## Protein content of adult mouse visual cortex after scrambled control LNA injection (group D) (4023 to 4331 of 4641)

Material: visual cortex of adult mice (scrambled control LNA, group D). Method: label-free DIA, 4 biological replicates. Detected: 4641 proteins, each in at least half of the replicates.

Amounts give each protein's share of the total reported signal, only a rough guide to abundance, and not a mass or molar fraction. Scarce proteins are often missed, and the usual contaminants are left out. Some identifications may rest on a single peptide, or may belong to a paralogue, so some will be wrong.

gene_name	description	amount (ppm)	detected_in
Cacna1c/Cacna1d	Voltage-dependent L-type calcium channel subunit alpha-1C	11	4/4
Ttc38	Tetratricopeptide repeat protein 38	11	4/4
Neo1	Neogenin	11	4/4
Ylpm1	YLP motif-containing protein 1	11	4/4
Washc4	WASH complex subunit 4	11	4/4
Sema4a	Semaphorin-4A	11	4/4
Tcerg1	Transcription elongation regulator 1	11	4/4
Sqor	Sulfide:quinone oxidoreductase, mitochondrial	11	4/4
Aktip	AKT-interacting protein	11	4/4
Eogt	EGF domain-specific O-linked N-acetylglucosamine transferase	11	4/4
Cp	Ceruloplasmin	11	4/4
Mindy1	Ubiquitin carboxyl-terminal hydrolase MINDY-1	11	4/4
Actl6a	Actin-like protein 6A	11	4/4
Ppp2r2c	Serine/threonine-protein phosphatase 2A 55 kDa regulatory subunit B gamma isoform	11	4/4
Ptprf	Receptor-type tyrosine-protein phosphatase F	11	4/4
Cbln2	Cerebellin-2	11	4/4
Rps6ka1/Rps6ka3	Ribosomal protein S6 kinase alpha-1	11	4/4
Ccdc88a	Girdin	11	4/4
Mxra7	Matrix-remodeling-associated protein 7	11	4/4
Ube2h	Ubiquitin-conjugating enzyme E2 H	11	4/4
Tmed8	Protein TMED8	11	4/4
Smcr8	Guanine nucleotide exchange protein SMCR8	11	4/4
Clstn3	Calsyntenin-3	11	4/4
Rpl22l1	Ribosomal protein eL22-like 1	11	4/4
Kcmf1	E3 ubiquitin-protein ligase KCMF1	11	4/4
Ttpal	Alpha-tocopherol transfer protein-like	11	4/4
Sirt3	NAD-dependent protein deacetylase sirtuin-3	11	4/4
Cnst	Consortin	11	4/4
Rmnd5a	E3 ubiquitin-protein ligase RMND5A	11	4/4
Grk6	G protein-coupled receptor kinase 6	11	4/4
Mcfd2	Multiple coagulation factor deficiency protein 2 homolog	11	4/4
Bckdk	Branched-chain alpha-ketoacid dehydrogenase kinase	11	4/4
Enpp2	Autotaxin	11	4/4
Ubr3	E3 ubiquitin-protein ligase UBR3	11	4/4
Ubtd2	Ubiquitin domain-containing protein 2	10	4/4
Dcun1d2	DCN1-like protein 2	10	4/4
Lhfpl4	LHFPL tetraspan subfamily member 4 protein	10	3/4
Efr3a	Protein EFR3 homolog A	10	4/4
Rdh13	Retinol dehydrogenase 13	10	4/4
Atxn2	Ataxin-2	10	4/4
Tbl2	Transducin beta-like protein 2	10	4/4
Pyurf	Protein preY, mitochondrial	10	4/4
Mvp	Major vault protein	10	4/4
Mlst8	Target of rapamycin complex subunit LST8	10	4/4
Prkab1	5'-AMP-activated protein kinase subunit beta-1	10	4/4
Dglucy	D-glutamate cyclase, mitochondrial	10	4/4
Nos1	Nitric oxide synthase 1	10	4/4
Pi4k2a	Phosphatidylinositol 4-kinase type 2-alpha	10	4/4
Memo1	Protein MEMO1	10	4/4
Eif2a	Eukaryotic translation initiation factor 2A	10	4/4
Spg7	Mitochondrial inner membrane m-AAA protease component paraplegin	10	4/4
Cpeb3	Cytoplasmic polyadenylation element-binding protein 3	10	4/4
Umps	Uridine 5'-monophosphate synthase	10	4/4
Atrn	Attractin	10	4/4
Erap1	Endoplasmic reticulum aminopeptidase 1	10	4/4
Cwc15	Spliceosome-associated protein CWC15 homolog	10	4/4
Trhde	Thyrotropin-releasing hormone-degrading ectoenzyme	10	4/4
Ecsit	Evolutionarily conserved signaling intermediate in Toll pathway, mitochondrial	10	4/4
Atg16l1	Autophagy-related protein 16-1	10	4/4
Kit	Mast/stem cell growth factor receptor Kit	10	4/4
Fibp	Acidic fibroblast growth factor intracellular-binding protein	10	4/4
Dap3	Small ribosomal subunit protein mS29	10	4/4
Ogfr	Opioid growth factor receptor	10	4/4
Serpina3m	Serine protease inhibitor A3M	10	4/4
Phkb	Phosphorylase b kinase regulatory subunit beta	10	4/4
Cox20	Cytochrome c oxidase assembly protein COX20, mitochondrial	10	4/4
C1qtnf4	Complement C1q tumor necrosis factor-related protein 4	10	4/4
Timm17a	Mitochondrial import inner membrane translocase subunit Tim17-A	10	4/4
Rora	Nuclear receptor ROR-alpha	10	4/4
Creld1	Protein disulfide isomerase Creld1	10	4/4
Nubpl	Iron-sulfur cluster transfer protein NUBPL	10	4/4
Psmg1	Proteasome assembly chaperone 1	10	4/4
Maea	E3 ubiquitin-protein transferase MAEA	10	4/4
Scyl1	N-terminal kinase-like protein	10	4/4
Gadd45gip1	Large ribosomal subunit protein mL64	10	4/4
Nup43	Nucleoporin Nup43	10	4/4
Nup210	Nuclear pore membrane glycoprotein 210	10	4/4
Samhd1	Deoxynucleoside triphosphate triphosphohydrolase SAMHD1	10	4/4
U2surp	U2 snRNP-associated SURP motif-containing protein	10	4/4
Pigt	GPI-anchor transamidase component PIGT	10	4/4
Zyg11b	Protein zyg-11 homolog B	10	4/4
Ppp2r2d	Serine/threonine-protein phosphatase 2A 55 kDa regulatory subunit B delta isoform	10	4/4
Scly	Selenocysteine lyase	10	4/4
Grid1	Glutamate receptor ionotropic, delta-1	10	4/4
Gns	N-acetylglucosamine-6-sulfatase	10	4/4
Gatm	Glycine amidinotransferase, mitochondrial	10	4/4
Arap2	Arf-GAP with Rho-GAP domain, ANK repeat and PH domain-containing protein 2	10	4/4
Pik3r1	Phosphatidylinositol 3-kinase regulatory subunit alpha	10	4/4
Kifc2	Kinesin-like protein KIFC2	10	4/4
Lama4	Laminin subunit alpha-4	10	4/4
C9orf72	Guanine nucleotide exchange factor C9orf72 homolog	10	4/4
Dpys	Dihydropyrimidinase	9.9	4/4
Wdr41	WD repeat-containing protein 41	9.9	4/4
Pigu	GPI-anchor transamidase component PIGU	9.9	4/4
Ptprn	Receptor-type tyrosine-protein phosphatase-like N	9.9	4/4
Hecw1	E3 ubiquitin-protein ligase HECW1	9.9	4/4
Ctbp2	C-terminal-binding protein 2	9.9	4/4
Ppp1r12c	Protein phosphatase 1 regulatory subunit 12C	9.9	4/4
Kcnn2	Small conductance calcium-activated potassium channel protein 2	9.9	4/4
Pde8b	High affinity cAMP-specific and IBMX-insensitive 3',5'-cyclic phosphodiesterase 8B	9.8	4/4
Ogfrl1	Opioid growth factor receptor-like protein 1	9.8	4/4
Pltp	Phospholipid transfer protein	9.8	4/4
Serpinh1	Serpin H1	9.8	4/4
Osbp2	Oxysterol-binding protein 2	9.8	4/4
Appl2	DCC-interacting protein 13-beta	9.8	4/4
Stx18	Syntaxin-18	9.7	4/4
Daam1	Disheveled-associated activator of morphogenesis 1	9.7	4/4
Pnck	Calcium/calmodulin-dependent protein kinase type 1B	9.7	4/4
Odr4	Protein odr-4 homolog	9.7	4/4
Ache	Acetylcholinesterase	9.7	4/4
Fads2	Acyl-CoA 6-desaturase	9.7	4/4
Usf1/Usf2	Upstream stimulatory factor 1	9.7	4/4
Gc	Vitamin D-binding protein	9.7	4/4
Pag1	Phosphoprotein associated with glycosphingolipid-enriched microdomains 1	9.6	4/4
Ighm	Immunoglobulin heavy constant mu	9.6	4/4
Smc3	Structural maintenance of chromosomes protein 3	9.6	4/4
Csmd1	CUB and sushi domain-containing protein 1	9.6	3/4
Mrpl48	Large ribosomal subunit protein mL48	9.6	4/4
Srsf6	Serine/arginine-rich splicing factor 6	9.6	4/4
Rabepk	Rab9 effector protein with kelch motifs	9.5	4/4
Acvr1b	Activin receptor type-1B	9.5	4/4
Mrps35	Small ribosomal subunit protein mS35	9.5	4/4
Tmem245	Transmembrane protein 245	9.5	4/4
Rsl1d1	Ribosomal L1 domain-containing protein 1	9.5	4/4
Golga3	Golgin subfamily A member 3	9.5	4/4
Kazn	Kazrin	9.5	4/4
Usp24	Ubiquitin carboxyl-terminal hydrolase 24	9.5	4/4
Tmem186	Transmembrane protein 186	9.5	4/4
Plek	Pleckstrin	9.5	3/4
Slc33a1	Acetyl-coenzyme A transporter 1	9.5	4/4
Vldlr	Very low-density lipoprotein receptor	9.4	4/4
Ccdc85a	Coiled-coil domain-containing protein 85A	9.4	4/4
Commd4	COMM domain-containing protein 4	9.4	4/4
Ctif	CBP80/20-dependent translation initiation factor	9.4	4/4
Gba1	Lysosomal acid glucosylceramidase	9.4	4/4
Map4k4	Mitogen-activated protein kinase kinase kinase kinase 4	9.4	4/4
Selenoo	Protein adenylyltransferase SelO, mitochondrial	9.4	4/4
Pip5k1a	Phosphatidylinositol 4-phosphate 5-kinase type-1 alpha	9.4	4/4
Slc25a10	Mitochondrial dicarboxylate carrier	9.3	4/4
Wdr5	WD repeat-containing protein 5	9.3	4/4
Tkfc	Triokinase/FMN cyclase	9.3	4/4
Lmbrd1	Lysosomal cobalamin transport escort protein LMBD1	9.3	4/4
Commd6	COMM domain-containing protein 6	9.3	4/4
Tp53bp1	TP53-binding protein 1	9.3	4/4
Capg	Macrophage-capping protein	9.3	4/4
Mast3	Microtubule-associated serine/threonine-protein kinase 3	9.3	4/4
Dynlt1	Dynein light chain Tctex-type 1	9.2	4/4
Gabra4	Gamma-aminobutyric acid receptor subunit alpha-4	9.2	4/4
Glmn	Glomulin	9.2	4/4
Dab1	Disabled homolog 1	9.2	4/4
Fsd1l	FSD1-like protein	9.2	4/4
Q8VE95	UPF0598 protein C8orf82 homolog	9.2	4/4
Npc2	NPC intracellular cholesterol transporter 2	9.2	4/4
Pik3ca	Phosphatidylinositol 4,5-bisphosphate 3-kinase catalytic subunit alpha isoform	9.2	4/4
Pin4	Peptidyl-prolyl cis-trans isomerase NIMA-interacting 4	9.2	4/4
Csk	Tyrosine-protein kinase CSK	9.2	4/4
Abcf1	ATP-binding cassette sub-family F member 1	9.1	4/4
Fam120b	Constitutive coactivator of peroxisome proliferator-activated receptor gamma	9.1	4/4
Mapk11	Mitogen-activated protein kinase 11	9.1	4/4
P0C913	Overexpressed in colon carcinoma 1 protein homolog	9.1	4/4
Usp39	Ubiquitin carboxyl-terminal hydrolase 39	9.1	4/4
Tbr1	T-box brain protein 1	9.1	4/4
Serpinb8	Serpin B8	9.1	4/4
Hspa12b	Heat shock 70 kDa protein 12B	9.1	4/4
Osgep	tRNA N6-adenosine threonylcarbamoyltransferase	9.1	4/4
Dock1	Dedicator of cytokinesis protein 1	9.1	4/4
Snrk	SNF-related serine/threonine-protein kinase	9.1	4/4
Frmd8	FERM domain-containing protein 8	9	4/4
Nup214	Nuclear pore complex protein Nup214	9	4/4
Tbc1d13	TBC1 domain family member 13	9	4/4
Ebp	3-beta-hydroxysteroid-Delta(8),Delta(7)-isomerase	9	4/4
Ppp1r3f	Protein phosphatase 1 regulatory subunit 3F	9	4/4
Maged1	Melanoma-associated antigen D1	9	4/4
Zmpste24	CAAX prenyl protease 1 homolog	9	4/4
Chd5	Chromodomain-helicase-DNA-binding protein 5	9	4/4
Tmem63b	Mechanosensitive cation channel TMEM63B	9	4/4
Itih4	Inter alpha-trypsin inhibitor, heavy chain 4	9	4/4
Tubgcp3	Gamma-tubulin complex component 3	8.9	4/4
Rnf7	RING-box protein 2	8.9	4/4
Ccdc43	Coiled-coil domain-containing protein 43	8.9	4/4
Iqcb1	IQ calmodulin-binding motif-containing protein 1	8.8	4/4
Sfr1	Swi5-dependent recombination DNA repair protein 1 homolog	8.8	4/4
Sod3	Extracellular superoxide dismutase [Cu-Zn]	8.8	4/4
Tomm7	Mitochondrial import receptor subunit TOM7 homolog	8.8	4/4
Shtn1	Shootin-1	8.8	4/4
Naa30	N-alpha-acetyltransferase 30	8.8	3/4
Snx32	Sorting nexin-32	8.8	4/4
Jakmip1	Janus kinase and microtubule-interacting protein 1	8.7	4/4
Mark4	MAP/microtubule affinity-regulating kinase 4	8.7	4/4
Mdga2	MAM domain-containing glycosylphosphatidylinositol anchor protein 2	8.7	4/4
Snx17	Sorting nexin-17	8.7	4/4
Sap30bp	SAP30-binding protein	8.7	4/4
Pcmtd1	Protein-L-isoaspartate O-methyltransferase domain-containing protein 1	8.7	4/4
Rnf141	RING finger protein 141	8.6	4/4
Nfix	Nuclear factor 1 X-type	8.6	4/4
Pex5	Peroxisomal targeting signal 1 receptor	8.6	4/4
Aldh1a2	Retinal dehydrogenase 2	8.6	4/4
Mia3	Transport and Golgi organization protein 1 homolog	8.6	4/4
Pon2	Serum paraoxonase/arylesterase 2	8.6	4/4
Lsm7	U6 snRNA-associated Sm-like protein LSm7	8.5	4/4
Becn1	Beclin-1	8.5	4/4
Dpy19l1	Protein C-mannosyl-transferase DPY19L1	8.5	4/4
Csnk1g2	Casein kinase I isoform gamma-2	8.5	4/4
Qrsl1	Glutamyl-tRNA(Gln) amidotransferase subunit A, mitochondrial	8.5	4/4
Gcc2	GRIP and coiled-coil domain-containing protein 2	8.5	4/4
Serpinf2	Alpha-2-antiplasmin	8.5	4/4
Ube3b	Ubiquitin-protein ligase E3B	8.4	4/4
Sumf2	Inactive C-alpha-formylglycine-generating enzyme 2	8.4	4/4
Rtn4rl2	Reticulon-4 receptor-like 2	8.4	4/4
Kctd8	BTB/POZ domain-containing protein KCTD8	8.4	4/4
Ckmt2	Creatine kinase S-type, mitochondrial	8.4	4/4
Plscr3	Phospholipid scramblase 3	8.4	4/4
Frmd4a/Frmd4b	FERM domain-containing protein 4A	8.4	4/4
Stam2	Signal transducing adapter molecule 2	8.4	4/4
Selenoi	Ethanolaminephosphotransferase 1	8.4	4/4
Ndfip2	NEDD4 family-interacting protein 2	8.4	4/4
Dcaf8	DDB1- and CUL4-associated factor 8	8.3	4/4
Akap8	A-kinase anchor protein 8	8.3	4/4
Gsg1l	Germ cell-specific gene 1-like protein	8.3	4/4
Impdh1	Inosine-5'-monophosphate dehydrogenase 1	8.3	4/4
Abcf3	ATP-binding cassette sub-family F member 3	8.2	4/4
Epg5	Ectopic P granules protein 5 homolog	8.2	4/4
Dmac1	Distal membrane-arm assembly complex protein 1	8.2	4/4
Hrh1	Histamine H1 receptor	8.2	2/4
Slc43a2	Large neutral amino acids transporter small subunit 4	8.2	4/4
Cpd	Carboxypeptidase D	8.2	4/4
Tubgcp2	Gamma-tubulin complex component 2	8.2	4/4
Nup62	Nuclear pore glycoprotein p62	8.2	4/4
Ogfod1	Prolyl 3-hydroxylase OGFOD1	8.1	4/4
P06330	Ig heavy chain V region AC38 205.12	8.1	4/4
Smim12	Small integral membrane protein 12	8.1	4/4
Wdr91	WD repeat-containing protein 91	8.1	4/4
Bnip3	BCL2/adenovirus E1B 19 kDa protein-interacting protein 3	8.1	4/4
Niban2	Protein Niban 2	8.1	4/4
Tmem167a	Protein kish-A	8	4/4
Dus3l	tRNA-dihydrouridine(47) synthase [NAD(P)(+)]-like	8	4/4
Myo1c	Unconventional myosin-Ic	8	4/4
Ccdc9	Coiled-coil domain-containing protein 9	8	4/4
Map9	Microtubule-associated protein 9	8	4/4
Gspt2	Eukaryotic peptide chain release factor GTP-binding subunit ERF3B	8	4/4
Ifit3	Interferon-induced protein with tetratricopeptide repeats 3	8	4/4
Metap1	Methionine aminopeptidase 1	8	4/4
Irf2bp2	Interferon regulatory factor 2-binding protein 2	8	3/4
Erlec1	Endoplasmic reticulum lectin 1	8	4/4
Nup133	Nuclear pore complex protein Nup133	7.9	4/4
Amt	Aminomethyltransferase, mitochondrial	7.9	4/4
Exd2	Exonuclease 3'-5' domain-containing protein 2	7.9	4/4
Tmem94	Transmembrane protein 94	7.9	4/4
Lrrc4c	Leucine-rich repeat-containing protein 4C	7.9	4/4
Nhlrc2	NHL repeat-containing protein 2	7.8	4/4
Pgap1	GPI inositol-deacylase	7.8	4/4
Vps39	Vam6/Vps39-like protein	7.8	4/4
Naaa	N-acylethanolamine-hydrolyzing acid amidase	7.8	4/4
Tapt1	Transmembrane anterior posterior transformation protein 1	7.8	4/4
Pacs2	Phosphofurin acidic cluster sorting protein 2	7.8	4/4
Miga1	Mitoguardin 1	7.8	4/4
Sephs2	Selenide, water dikinase 2	7.8	4/4
Itga6	Integrin alpha-6	7.8	4/4
Dnal1	Dynein axonemal light chain 1	7.8	4/4
Ythdc2	3'-5' RNA helicase YTHDC2	7.7	4/4
Sphkap	A-kinase anchor protein SPHKAP	7.7	4/4
Cstf3	Cleavage stimulation factor subunit 3	7.7	4/4
Gprin3	G protein-regulated inducer of neurite outgrowth 3	7.7	4/4
Stat3	Signal transducer and activator of transcription 3	7.7	4/4
Mb21d2	Nucleotidyltransferase MB21D2	7.7	4/4
Bid	BH3-interacting domain death agonist	7.6	4/4
Naa10	N-alpha-acetyltransferase 10	7.6	4/4
Ptbp3	Polypyrimidine tract-binding protein 3	7.6	4/4
Dkc1	H/ACA ribonucleoprotein complex subunit DKC1	7.6	4/4
Rac2	Ras-related C3 botulinum toxin substrate 2	7.6	2/4
Trappc13	Trafficking protein particle complex subunit 13	7.6	4/4
Hscb	Iron-sulfur cluster co-chaperone protein HscB	7.6	4/4
Cpeb4	Cytoplasmic polyadenylation element-binding protein 4	7.6	4/4
Yes1	Tyrosine-protein kinase Yes	7.6	4/4
Srprb	Signal recognition particle receptor subunit beta	7.6	4/4
Lemd3	Inner nuclear membrane protein Man1	7.6	4/4
Trappc14	Trafficking protein particle complex subunit 14	7.5	4/4
Ermp1	Endoplasmic reticulum metallopeptidase 1	7.5	4/4
Eefsec	Selenocysteine-specific elongation factor	7.5	4/4
Ufsp2	Ufm1-specific protease 2	7.5	4/4
Kptn	KICSTOR complex protein kaptin	7.5	4/4
Tubg2	Tubulin gamma-2 chain	7.5	3/4
Hmgn3	High mobility group nucleosome-binding domain-containing protein 3	7.4	4/4
Mto1	5-taurinomethyluridine-[tRNA] synthase subunit MTO1, mitochondrial	7.4	4/4
Nkain2	Sodium/potassium-transporting ATPase subunit beta-1-interacting protein 2	7.4	4/4
Cbln4	Cerebellin-4	7.4	4/4
Papss1	Bifunctional 3'-phosphoadenosine 5'-phosphosulfate synthase 1	7.4	4/4
Slc9a7	Sodium/hydrogen exchanger 7	7.4	4/4
Coq8a	Atypical kinase COQ8A, mitochondrial	7.4	4/4
Itih3	Inter-alpha-trypsin inhibitor heavy chain H3	7.4	4/4
Gjb6	Gap junction beta-6 protein	7.4	4/4
Abcb10	ATP-binding cassette sub-family B member 10, mitochondrial	7.3	4/4
Adcy8	Adenylate cyclase type 8	7.3	4/4
Cdk5rap3	CDK5 regulatory subunit-associated protein 3	7.3	4/4
Gprasp1	G-protein coupled receptor-associated sorting protein 1	7.3	4/4
Tnfrsf21	Tumor necrosis factor receptor superfamily member 21	7.3	4/4
Cbs	Cystathionine beta-synthase	7.2	4/4
Commd1	COMM domain-containing protein 1	7.2	4/4
Ppip5k1	Inositol hexakisphosphate and diphosphoinositol-pentakisphosphate kinase 1	7.1	4/4
Rpe	Ribulose-phosphate 3-epimerase	7.1	4/4
Zdhhc17	Palmitoyltransferase ZDHHC17	7.1	4/4
Cherp	Calcium homeostasis endoplasmic reticulum protein	7.1	4/4
Miga2	Mitoguardin 2	7.1	4/4
Nyap2	Neuronal tyrosine-phosphorylated phosphoinositide-3-kinase adapter 2	7.1	4/4
Smpdl3a	Cyclic GMP-AMP phosphodiesterase SMPDL3A	7.1	4/4
Zc3h18	Zinc finger CCCH domain-containing protein 18	7.1	4/4
Prkci	Protein kinase C iota type	7.1	4/4
Adar	Double-stranded RNA-specific adenosine deaminase	7.1	4/4
Ncoa7	Nuclear receptor coactivator 7	7	4/4